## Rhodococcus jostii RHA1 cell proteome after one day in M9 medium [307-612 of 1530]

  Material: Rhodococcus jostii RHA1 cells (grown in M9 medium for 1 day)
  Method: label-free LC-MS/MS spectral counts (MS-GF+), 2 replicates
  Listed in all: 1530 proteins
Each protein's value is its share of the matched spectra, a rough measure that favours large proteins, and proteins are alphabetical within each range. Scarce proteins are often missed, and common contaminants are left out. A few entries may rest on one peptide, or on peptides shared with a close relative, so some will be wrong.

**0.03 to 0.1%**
{"gene or accession": "argH", "name": "Argininosuccinate lyase"}
{"gene or accession": "aroA", "name": "3-phosphoshikimate 1-carboxyvinyltransferase"}
{"gene or accession": "atpC", "name": "ATP synthase epsilon chain"}
{"gene or accession": "bioB", "name": "Biotin synthase"}
{"gene or accession": "clpX", "name": "ATP-dependent Clp protease ATP-binding subunit ClpX"}
{"gene or accession": "coaD", "name": "Phosphopantetheine adenylyltransferase"}
{"gene or accession": "cysS", "name": "Cysteine--tRNA ligase"}
{"gene or accession": "ddl", "name": "D-alanine--D-alanine ligase"}
{"gene or accession": "glmM", "name": "Phosphoglucosamine mutase"}
{"gene or accession": "gpsA2", "name": "Glycerol-3-phosphate dehydrogenase [NAD(P)+] 2"}
{"gene or accession": "hemE", "name": "Uroporphyrinogen decarboxylase"}
{"gene or accession": "hisG", "name": "ATP phosphoribosyltransferase"}
{"gene or accession": "infA", "name": "Translation initiation factor IF-1"}
{"gene or accession": "lepA", "name": "Elongation factor 4"}
{"gene or accession": "leuB", "name": "3-isopropylmalate dehydrogenase"}
{"gene or accession": "ligA", "name": "DNA ligase"}
{"gene or accession": "lipB", "name": "Octanoyltransferase"}
{"gene or accession": "mdh", "name": "Malate dehydrogenase"}
{"gene or accession": "mshC", "name": "L-cysteine:1D-myo-inositol 2-amino-2-deoxy-alpha-D-glucopyranoside ligase"}
{"gene or accession": "murC", "name": "UDP-N-acetylmuramate--L-alanine ligase"}
{"gene or accession": "pafA", "name": "Pup--protein ligase"}
{"gene or accession": "panC", "name": "Pantothenate synthetase"}
{"gene or accession": "prcA", "name": "Proteasome subunit alpha"}
{"gene or accession": "prcB", "name": "Proteasome subunit beta"}
{"gene or accession": "prfB", "name": "Peptide chain release factor 2"}
{"gene or accession": "psd", "name": "Phosphatidylserine decarboxylase proenzyme"}
{"gene or accession": "pup", "name": "Prokaryotic ubiquitin-like protein Pup"}
{"gene or accession": "purA", "name": "Adenylosuccinate synthetase"}
{"gene or accession": "purQ", "name": "Phosphoribosylformylglycinamidine synthase subunit PurQ"}
{"gene or accession": "rbfA", "name": "Ribosome-binding factor A"}
{"gene or accession": "RHA1_ro00102", "name": "CsbD-like domain-containing protein"}
{"gene or accession": "RHA1_ro00143", "name": "hypothetical protein"}
{"gene or accession": "RHA1_ro00171", "name": "cobaltochelatase"}
{"gene or accession": "RHA1_ro00180", "name": "NAD(P)-binding domain-containing protein"}
{"gene or accession": "RHA1_ro00489", "name": "probable 3-hexulose-6-phosphate synthase"}
{"gene or accession": "RHA1_ro00832", "name": "probable Xaa-Pro dipeptidase"}
{"gene or accession": "RHA1_ro00833", "name": "probable DNA polymerase I"}
{"gene or accession": "RHA1_ro00859", "name": "methionine synthase"}
{"gene or accession": "RHA1_ro00891", "name": "Phospholipid-binding protein, PBP family"}
{"gene or accession": "RHA1_ro00892", "name": "probable M20 peptidase"}
{"gene or accession": "RHA1_ro00904", "name": "BFN domain-containing protein"}
{"gene or accession": "RHA1_ro00906", "name": "FHA domain-containing protein"}
{"gene or accession": "RHA1_ro00923", "name": "GTP-binding protein"}
{"gene or accession": "RHA1_ro00933", "name": "SteA-like C-terminal domain-containing protein"}
{"gene or accession": "RHA1_ro00942", "name": "tyrosine--tRNA ligase"}
{"gene or accession": "RHA1_ro00953", "name": "acetylornithine transaminase/ succinyldiaminopimelate transaminase"}
{"gene or accession": "RHA1_ro00955", "name": "glutamate N-acetyltransferase / amino-acid N-acetyltransferase (arginine biosynthesis bifunctional protein ArgJ)"}
{"gene or accession": "RHA1_ro00959", "name": "phenylalanine--tRNA ligase alpha subunit"}
{"gene or accession": "RHA1_ro00963", "name": "translation initiation factor IF-3"}
{"gene or accession": "RHA1_ro00969", "name": "excision nuclease ABC subunit A (UvrA protein)"}
{"gene or accession": "RHA1_ro00970", "name": "Metallo-beta-lactamase domain-containing protein"}
{"gene or accession": "RHA1_ro00972", "name": "possible helicase"}
{"gene or accession": "RHA1_ro00989", "name": "thioredoxin"}
{"gene or accession": "RHA1_ro00995", "name": "probable branched-chain amino acid ABC transporter binding protein"}
{"gene or accession": "RHA1_ro01006", "name": "acyl-CoA thioesterase II"}
{"gene or accession": "RHA1_ro01016", "name": "anthranilate synthase component I"}
{"gene or accession": "RHA1_ro01017", "name": "bacterioferritin comigratory protein"}
{"gene or accession": "RHA1_ro01031", "name": "histidinol dehydrogenase"}
{"gene or accession": "RHA1_ro01038", "name": "quinolinate synthetase A subunit"}
{"gene or accession": "RHA1_ro01056", "name": "probable glycogen debranching enzyme"}
{"gene or accession": "RHA1_ro01067", "name": "Deazaflavin-dependent oxidoreductase, nitroreductase family"}
{"gene or accession": "RHA1_ro01078", "name": "isoleucine--tRNA ligase"}
{"gene or accession": "RHA1_ro01115", "name": "probable 1-acyl-sn-glycerol-3-phosphate acyltransferase"}
{"gene or accession": "RHA1_ro01121", "name": "probable long-chain-fatty-acid--CoA ligase"}
{"gene or accession": "RHA1_ro01133", "name": "ubiquinol-cytochrome c reductase cytochrome b subunit"}
{"gene or accession": "RHA1_ro01138", "name": "asparagine synthase (glutamine-hydrolyzing)"}
{"gene or accession": "RHA1_ro01154", "name": "lipoyl synthase"}
{"gene or accession": "RHA1_ro01155", "name": "DUF4191 domain-containing protein"}
{"gene or accession": "RHA1_ro01166", "name": "glutamate--ammonia-ligase adenylyltransferase"}
{"gene or accession": "RHA1_ro01167", "name": "glutamate--ammonia ligase"}
{"gene or accession": "RHA1_ro01195", "name": "DUF3052 domain-containing protein"}
{"gene or accession": "RHA1_ro01202", "name": "propionyl-CoA carboxylase beta subunit"}
{"gene or accession": "RHA1_ro01254", "name": "sulfate adenylyltransferase large subunit"}
{"gene or accession": "RHA1_ro01299", "name": "AAA+ ATPase domain-containing protein"}
{"gene or accession": "RHA1_ro01317", "name": "probable tetrahydrofolylpolyglutamate synthase"}
{"gene or accession": "RHA1_ro01329", "name": "probable dipeptidyl aminopeptidase"}
{"gene or accession": "RHA1_ro01378", "name": "probable ribose 5-phosphate isomerase"}
{"gene or accession": "RHA1_ro01380", "name": "Uncharacterized protein"}
{"gene or accession": "RHA1_ro01422", "name": "Cell division protein FtsB"}
{"gene or accession": "RHA1_ro01423", "name": "bacterioferritin comigratory protein"}
{"gene or accession": "RHA1_ro01433", "name": "tRNA nucleotidyltransferase"}
{"gene or accession": "RHA1_ro01453", "name": "thioredoxin"}
{"gene or accession": "RHA1_ro01455", "name": "acetyl-CoA C-acetyltransferase"}
{"gene or accession": "RHA1_ro01456", "name": "possible methylmalonyl-CoA epimerase"}
{"gene or accession": "RHA1_ro01538", "name": "probable enoyl-CoA hydratase"}
{"gene or accession": "RHA1_ro01539", "name": "3-hydroxyisobutyrate dehydrogenase"}
{"gene or accession": "RHA1_ro01581", "name": "NAD(P) transhydrogenase beta subunit"}
{"gene or accession": "RHA1_ro01839", "name": "GIY-YIG domain-containing protein"}
{"gene or accession": "RHA1_ro01876", "name": "acetyl-CoA C-acetyltransferase"}
{"gene or accession": "RHA1_ro01910", "name": "probable acyl CoA dehydrogenase"}
{"gene or accession": "RHA1_ro01911", "name": "probable acyl CoA dehydrogenase"}
{"gene or accession": "RHA1_ro01936", "name": "probable enoyl-CoA hydratase"}
{"gene or accession": "RHA1_ro01983", "name": "possible fatty acid synthase beta subunit"}
{"gene or accession": "RHA1_ro01989", "name": "Nucleotide-binding protein RHA1_ro01989"}
{"gene or accession": "RHA1_ro02051", "name": "probable uroporphiryn-III C-methyltransferase"}
{"gene or accession": "RHA1_ro02061", "name": "pyrroline-5-carboxylate reductase"}
{"gene or accession": "RHA1_ro02071", "name": "long-chain-fatty-acid--CoA ligase"}
{"gene or accession": "RHA1_ro02088", "name": "DUF2505 domain-containing protein"}
{"gene or accession": "RHA1_ro02107", "name": "transcriptional regulator"}
{"gene or accession": "RHA1_ro02141", "name": "prolyl oligopeptidase"}
{"gene or accession": "RHA1_ro02187", "name": "probable ABC multidrug resistance transporter, ATP-binding component"}
{"gene or accession": "RHA1_ro02191", "name": "thiamine-phosphate diphosphorylase"}
{"gene or accession": "RHA1_ro02233", "name": "possible N-acetylglucosamine metabolism protein"}
{"gene or accession": "RHA1_ro02254", "name": "Tat pathway signal protein"}
{"gene or accession": "RHA1_ro02304", "name": "probable glutaryl-CoA dehydrogenase"}
{"gene or accession": "RHA1_ro02408", "name": "possible bacteriocin protein"}
{"gene or accession": "RHA1_ro02442", "name": "stress related protein"}
{"gene or accession": "RHA1_ro02495", "name": "5,10-methylenetetrahydromethanopterin reductase"}
{"gene or accession": "RHA1_ro02783", "name": "dehydrogenase"}
{"gene or accession": "RHA1_ro02854", "name": "phenylacetate-CoA ligase"}
{"gene or accession": "RHA1_ro02861", "name": "3-hydroxyacyl-CoA dehydrogenase"}
{"gene or accession": "RHA1_ro02895", "name": "probable chromosome partitioning ATPase, ParA family"}
{"gene or accession": "RHA1_ro03163", "name": "GmrSD restriction endonucleases N-terminal domain-containing protein"}
{"gene or accession": "RHA1_ro03220", "name": "transcriptional regulator, IclR family"}
{"gene or accession": "RHA1_ro03275", "name": "alkyl hydroperoxide reductase"}
{"gene or accession": "RHA1_ro03319", "name": "dihydrolipoyllysine-residue acetyltransferase, E2 component of pyruvate dehydrogenase complex"}
{"gene or accession": "RHA1_ro03321", "name": "pyruvate dehydrogenase E1 component alpha subunit"}
{"gene or accession": "RHA1_ro03427", "name": "glyceraldehyde 3-phosphate dehydrogenase"}
{"gene or accession": "RHA1_ro03431", "name": "single-strand binding protein"}
{"gene or accession": "RHA1_ro03441", "name": "peptidoglycan glycosyltransferase"}
{"gene or accession": "RHA1_ro03654", "name": "probable chromosome partitioning protein"}
{"gene or accession": "RHA1_ro03675", "name": "histidine kinase"}
{"gene or accession": "RHA1_ro03703", "name": "FHA domain-containing protein"}
{"gene or accession": "RHA1_ro03718", "name": "glutamate synthase small subunit"}
{"gene or accession": "RHA1_ro03719", "name": "Cutinase"}
{"gene or accession": "RHA1_ro03744", "name": "propionyl-CoA carboxylase beta subunit"}
{"gene or accession": "RHA1_ro03834", "name": "possible glyoxalase family protein"}
{"gene or accession": "RHA1_ro03835", "name": "UvrABC system protein A"}
{"gene or accession": "RHA1_ro03894", "name": "3-oxoacid CoA-transferase alpha subunit"}
{"gene or accession": "RHA1_ro03955", "name": "possible 2-nitropropane dioxygenase"}
{"gene or accession": "RHA1_ro03996", "name": "Uncharacterized protein"}
{"gene or accession": "RHA1_ro04028", "name": "probable ferritin"}
{"gene or accession": "RHA1_ro04045", "name": "Rieske domain-containing protein"}
{"gene or accession": "RHA1_ro04047", "name": "1-acyl-sn-glycerol-3-phosphate acyltransferase"}
{"gene or accession": "RHA1_ro04050", "name": "Peptidoglycan recognition protein family domain-containing protein"}
{"gene or accession": "RHA1_ro04053", "name": "UDP-galactopyranose mutase"}
{"gene or accession": "RHA1_ro04054", "name": "possible glycosyltransferase"}
{"gene or accession": "RHA1_ro04059", "name": "probable antigen 85 complex protein"}
{"gene or accession": "RHA1_ro04060", "name": "probable antigen 85 complex protein"}
{"gene or accession": "RHA1_ro04066", "name": "propionyl-CoA carboxylase"}
{"gene or accession": "RHA1_ro04077", "name": "short chain dehydrogenase"}
{"gene or accession": "RHA1_ro04116", "name": "Bacterial proteasome activator"}
{"gene or accession": "RHA1_ro04193", "name": "Aminotransferase"}
{"gene or accession": "RHA1_ro04205", "name": "fatty oxidation complex alpha subunit"}
{"gene or accession": "RHA1_ro04210", "name": "Nucleoid-associated protein RHA1_ro04210"}
{"gene or accession": "RHA1_ro04274", "name": "probable alpha-glucosidase"}
{"gene or accession": "RHA1_ro04278", "name": "glucokinase"}
{"gene or accession": "RHA1_ro04314", "name": "GatB/YqeY domain-containing protein"}
{"gene or accession": "RHA1_ro04315", "name": "penicillin-binding protein"}
{"gene or accession": "RHA1_ro04319", "name": "Endoribonuclease L-PSP/chorismate mutase-like domain-containing protein"}
{"gene or accession": "RHA1_ro04400", "name": "inorganic diphosphatase"}
{"gene or accession": "RHA1_ro04420", "name": "lysine--tRNA ligase"}
{"gene or accession": "RHA1_ro04421", "name": "possible LSR2 protein precursor"}
{"gene or accession": "RHA1_ro04426", "name": "osmotically inducible protein C, OsmC"}
{"gene or accession": "RHA1_ro04436", "name": "ABM domain-containing protein"}
{"gene or accession": "RHA1_ro04458", "name": "Copper(I)-binding protein"}
{"gene or accession": "RHA1_ro04503", "name": "probable NADH dehydrogenase"}
{"gene or accession": "RHA1_ro04521", "name": "Uncharacterized protein"}
{"gene or accession": "RHA1_ro04524", "name": "tryptophan synthase beta subunit"}
{"gene or accession": "RHA1_ro04543", "name": "succinate-semialdehyde dehydrogenase (NAD(P)+)"}
{"gene or accession": "RHA1_ro04638", "name": "cold shock protein"}
{"gene or accession": "RHA1_ro04676", "name": "N-acetyltransferase domain-containing protein"}
{"gene or accession": "RHA1_ro04713", "name": "hydrolase"}
{"gene or accession": "RHA1_ro04717", "name": "Protein MbtH"}
{"gene or accession": "RHA1_ro04818", "name": "oligopeptidase B"}
{"gene or accession": "RHA1_ro04826", "name": "hypothetical protein"}
{"gene or accession": "RHA1_ro04841", "name": "phosphoribosylformylglycinamidine cyclo-ligase"}
{"gene or accession": "RHA1_ro04845", "name": "Uncharacterized protein"}
{"gene or accession": "RHA1_ro04852", "name": "Peroxynitrite isomerase 2"}
{"gene or accession": "RHA1_ro04855", "name": "DUF1416 domain-containing protein"}
{"gene or accession": "RHA1_ro04951", "name": "probable DNA repair helicase"}
{"gene or accession": "RHA1_ro05011", "name": "acetyl-coenzyme A carboxylase carboxyl transferase alpha and beta subunits"}
{"gene or accession": "RHA1_ro05024", "name": "reductase"}
{"gene or accession": "RHA1_ro05036", "name": "MT0933-like antitoxin protein"}
{"gene or accession": "RHA1_ro05085", "name": "possible translation initiation factor"}
{"gene or accession": "RHA1_ro05087", "name": "dihydroxy-acid dehydratase"}
{"gene or accession": "RHA1_ro05099", "name": "3-hydroxybutyryl-CoA dehydrogenase"}
{"gene or accession": "RHA1_ro05175", "name": "NYN domain-containing protein"}
{"gene or accession": "RHA1_ro05200", "name": "probable thiolase"}
{"gene or accession": "RHA1_ro05203", "name": "butyryl-CoA dehydrogenase"}
{"gene or accession": "RHA1_ro05206", "name": "3-oxoacyl-[acyl-carrier-protein] synthase"}
{"gene or accession": "RHA1_ro05444", "name": "GDP-mannose 4,6-dehydratase"}
{"gene or accession": "RHA1_ro05446", "name": "UDP-glucose 6-dehydrogenase"}
{"gene or accession": "RHA1_ro05453", "name": "probable protein-tyrosine kinase"}
{"gene or accession": "RHA1_ro05465", "name": "probable aspartate transaminase"}
{"gene or accession": "RHA1_ro05467", "name": "Peptidase S9 prolyl oligopeptidase catalytic domain-containing protein"}
{"gene or accession": "RHA1_ro05474", "name": "possible Fe-S reductase"}
{"gene or accession": "RHA1_ro05518", "name": "orotate phosphoribosyltransferase"}
{"gene or accession": "RHA1_ro05537", "name": "Uncharacterized protein"}
{"gene or accession": "RHA1_ro05557", "name": "alpha-methylacyl-CoA racemase"}
{"gene or accession": "RHA1_ro05570", "name": "probable ATP-dependent DNA helicase"}
{"gene or accession": "RHA1_ro05622", "name": "response regulator (protein-glutamate methylesterase)"}
{"gene or accession": "RHA1_ro05632", "name": "UTP--glucose-1-phosphate uridylyltransferase"}
{"gene or accession": "RHA1_ro05655", "name": "probable arsenate reductase"}
{"gene or accession": "RHA1_ro05663", "name": "methionine--tRNA ligase"}
{"gene or accession": "RHA1_ro05685", "name": "ABC drug resistance transporter, ATP-binding protein"}
{"gene or accession": "RHA1_ro05757", "name": "Aminoacyl-transfer RNA synthetases class-II family profile domain-containing protein"}
{"gene or accession": "RHA1_ro05760", "name": "transcription repair coupling factor"}
{"gene or accession": "RHA1_ro05779", "name": "Septum formation initiator family protein"}
{"gene or accession": "RHA1_ro05836", "name": "catalase"}
{"gene or accession": "RHA1_ro05841", "name": "probable beta-ketoadipyl CoA thiolase"}
{"gene or accession": "RHA1_ro05852", "name": "possible N-acetylglucosaminylphosphatidylinositol deacetylase"}
{"gene or accession": "RHA1_ro05858", "name": "DUF885 domain-containing protein"}
{"gene or accession": "RHA1_ro05863", "name": "acyl-[acyl-carrier protein] desaturase"}
{"gene or accession": "RHA1_ro05869", "name": "Lipid droplet-associated protein"}
{"gene or accession": "RHA1_ro05879", "name": "probable GTP binding protein"}
{"gene or accession": "RHA1_ro05928", "name": "Secreted protein"}
{"gene or accession": "RHA1_ro05947", "name": "probable aspartate aminotransferase"}
{"gene or accession": "RHA1_ro05955", "name": "probable NADPH:quinone reductase"}
{"gene or accession": "RHA1_ro05962", "name": "2,3,4,5-tetrahydropyridine-2,6-dicarboxylate N-succinyltransferase"}
{"gene or accession": "RHA1_ro05981", "name": "probable Mrp protein"}
{"gene or accession": "RHA1_ro05986", "name": "citrate (pro-3S)-lyase beta subunit"}
{"gene or accession": "RHA1_ro06037", "name": "possible amidohydrolase, carbon-nitrogen hydrolase family protein"}
{"gene or accession": "RHA1_ro06038", "name": "probable cold-shock DEAD-box protein"}
{"gene or accession": "RHA1_ro06058", "name": "possible ATP-dependent protease"}
{"gene or accession": "RHA1_ro06075", "name": "reductase"}
{"gene or accession": "RHA1_ro06096", "name": "acetyl-CoA carboxylase biotin carboxylase subunit"}
{"gene or accession": "RHA1_ro06097", "name": "fatty acid CoA dehydrogenase"}
{"gene or accession": "RHA1_ro06110", "name": "acyl-CoA dehydrogenase"}
{"gene or accession": "RHA1_ro06155", "name": "methionyl aminopeptidase"}
{"gene or accession": "RHA1_ro06177", "name": "glutamine--fructose-6-phosphate transaminase (isomerizing)"}
{"gene or accession": "RHA1_ro06241", "name": "tryptophan--tRNA ligase"}
{"gene or accession": "RHA1_ro06245", "name": "succinate dehydrogenase Fe-S protein"}
{"gene or accession": "RHA1_ro06251", "name": "adenosine deaminase"}
{"gene or accession": "RHA1_ro06252", "name": "Primosomal protein"}
{"gene or accession": "RHA1_ro06282", "name": "acetyl/propionyl-CoA carboxylase alpha subunit"}
{"gene or accession": "RHA1_ro06292", "name": "acetyl/propionyl-CoA carboxylase beta subunit"}
{"gene or accession": "RHA1_ro06299", "name": "phosphoribosylaminoimidazole carboxylase ATPase subunit"}
{"gene or accession": "RHA1_ro06307", "name": "mannose-1-phosphate guanylyltransferase"}
{"gene or accession": "RHA1_ro06336", "name": "possible fatty acid desaturase"}
{"gene or accession": "RHA1_ro06350", "name": "possible sporulation initiation inhibitor protein"}
{"gene or accession": "RHA1_ro06357", "name": "Ferritin-like domain-containing protein"}
{"gene or accession": "RHA1_ro06378", "name": "probable potassium channel protein"}
{"gene or accession": "RHA1_ro06416", "name": "possible serine/threonine-protein kinase"}
{"gene or accession": "RHA1_ro06427", "name": "molybdenum cofactor biosynthesis bifunctional protein"}
{"gene or accession": "RHA1_ro06431", "name": "NAD(P)-binding domain-containing protein"}
{"gene or accession": "RHA1_ro06436", "name": "NADPH-dependent FMN reductase"}
{"gene or accession": "RHA1_ro06442", "name": "ribonucleotide reductase"}
{"gene or accession": "RHA1_ro06446", "name": "cytochrome-c oxidase"}
{"gene or accession": "RHA1_ro06447", "name": "phosphoserine phosphatase"}
{"gene or accession": "RHA1_ro06451", "name": "ABC transporter, ATP-binding component"}
{"gene or accession": "RHA1_ro06461", "name": "probable 3-demethylubiquinone-9 3-O-methyltransferase"}
{"gene or accession": "RHA1_ro06499", "name": "3-isopropylmalate dehydratase large subunit"}
{"gene or accession": "RHA1_ro06500", "name": "3-isopropylmalate dehydratase small subunit"}
{"gene or accession": "RHA1_ro06513", "name": "possible enoyl-CoA hydratase"}
{"gene or accession": "RHA1_ro06520", "name": "Cell division septum initiation DivIVA, interacts with FtsZ, MinD"}
{"gene or accession": "RHA1_ro06522", "name": "ribonuclease III"}
{"gene or accession": "RHA1_ro06525", "name": "OsmC-like protein"}
{"gene or accession": "RHA1_ro06531", "name": "nitrogen regulatory protein P-II"}
{"gene or accession": "RHA1_ro06536", "name": "hypothetical protein"}
{"gene or accession": "RHA1_ro06590", "name": "4-hydroxy-3-methylbut-2-en-1-yl diphosphate synthase"}
{"gene or accession": "RHA1_ro06610", "name": "probable glutathione-disulfide reductase"}
{"gene or accession": "RHA1_ro06611", "name": "Serine aminopeptidase S33 domain-containing protein"}
{"gene or accession": "RHA1_ro06642", "name": "transcription elongation protein NusA"}
{"gene or accession": "RHA1_ro06739", "name": "dihydrodipicolinate reductase"}
{"gene or accession": "RHA1_ro06743", "name": "Polyketide cyclase / dehydrase and lipid transport"}
{"gene or accession": "RHA1_ro06747", "name": "dihydrodipicolinate synthase"}
{"gene or accession": "RHA1_ro06750", "name": "DNA translocase FtsK"}
{"gene or accession": "RHA1_ro06752", "name": "YCII-related domain-containing protein"}
{"gene or accession": "RHA1_ro06769", "name": "glutamate-binding protein precursor"}
{"gene or accession": "RHA1_ro06785", "name": "phosphoenolpyruvate--protein phosphotransferase"}
{"gene or accession": "RHA1_ro06788", "name": "repressor LexA"}
{"gene or accession": "RHA1_ro06796", "name": "adenosylmethionine-8-amino-7-oxononanoate transaminase"}
{"gene or accession": "RHA1_ro06809", "name": "UDP-galactose 4-epimerase"}
{"gene or accession": "RHA1_ro06824", "name": "polyphosphate--glucose phosphotransferase"}
{"gene or accession": "RHA1_ro06827", "name": "dUTPase"}
{"gene or accession": "RHA1_ro06852", "name": "probable fatty acid oxidation complex alpha subunit"}
{"gene or accession": "RHA1_ro06853", "name": "probable thiolase"}
{"gene or accession": "RHA1_ro06891", "name": "Probable transcriptional regulatory protein RHA1_ro06891"}
{"gene or accession": "RHA1_ro06896", "name": "protein-export membrane protein"}
{"gene or accession": "RHA1_ro06897", "name": "protein-export membrane protein"}
{"gene or accession": "RHA1_ro07142", "name": "3-dehydroquinate synthase"}
{"gene or accession": "RHA1_ro07154", "name": "probable integration host factor"}
{"gene or accession": "RHA1_ro07157", "name": "probable bifunctional phosphopantothenoylcysteine decarboxylase"}
{"gene or accession": "RHA1_ro07182", "name": "6-phosphogluconolactonase"}
{"gene or accession": "RHA1_ro07184", "name": "glucose-6-phosphate 1-dehydrogenase"}
{"gene or accession": "RHA1_ro07199", "name": "selenocysteine lyase"}
{"gene or accession": "RHA1_ro07213", "name": "3-oxoacyl-[acyl-carrier-protein] reductase"}
{"gene or accession": "RHA1_ro07219", "name": "possible membrane protein"}
{"gene or accession": "RHA1_ro07234", "name": "methylmalonyl-CoA mutase large subunit"}
{"gene or accession": "RHA1_ro07243", "name": "IMP dehydrogenase"}
{"gene or accession": "RHA1_ro08235", "name": "Lsr2 DNA-binding domain-containing protein"}
{"gene or accession": "RHA1_ro08443", "name": "probable alcohol dehydrogenase"}
{"gene or accession": "RHA1_ro08599", "name": "possible plasmid partitioning protein, ParB family"}
{"gene or accession": "RHA1_ro08610", "name": "probable integration host factor"}
{"gene or accession": "RHA1_ro10013", "name": "possible chromosome partitioning protein ParA"}
{"gene or accession": "RHA1_ro10043", "name": "SAF domain-containing protein"}
{"gene or accession": "RHA1_ro10044", "name": "MinD-like ATPase involved in chromosome partitioning or flagellar assembly"}
{"gene or accession": "RHA1_ro10317", "name": "3-hydroxyacyl-CoA dehydrogenase"}
{"gene or accession": "RHA1_ro10357", "name": "acyl-CoA dehydrogenase"}
{"gene or accession": "RHA1_ro11262", "name": "Uncharacterized protein"}
{"gene or accession": "ribBA", "name": "Riboflavin biosynthesis protein RibBA"}
{"gene or accession": "rplP", "name": "Large ribosomal subunit protein uL16"}
{"gene or accession": "rplS", "name": "Large ribosomal subunit protein bL19"}
{"gene or accession": "rplU", "name": "Large ribosomal subunit protein bL21"}
{"gene or accession": "rpmA", "name": "Large ribosomal subunit protein bL27"}
{"gene or accession": "rpoZ", "name": "DNA-directed RNA polymerase subunit omega"}
{"gene or accession": "rpsK", "name": "Small ribosomal subunit protein uS11"}
{"gene or accession": "rpsL", "name": "Small ribosomal subunit protein uS12"}
{"gene or accession": "rpsM", "name": "Small ribosomal subunit protein uS13"}
{"gene or accession": "rpsO", "name": "Small ribosomal subunit protein uS15"}
{"gene or accession": "rpsR2", "name": "Small ribosomal subunit protein bS18B"}
{"gene or accession": "rpsS", "name": "Small ribosomal subunit protein uS19"}
{"gene or accession": "rpsT", "name": "Small ribosomal subunit protein bS20"}
{"gene or accession": "sepF", "name": "Cell division protein SepF"}
{"gene or accession": "serS", "name": "Serine--tRNA ligase"}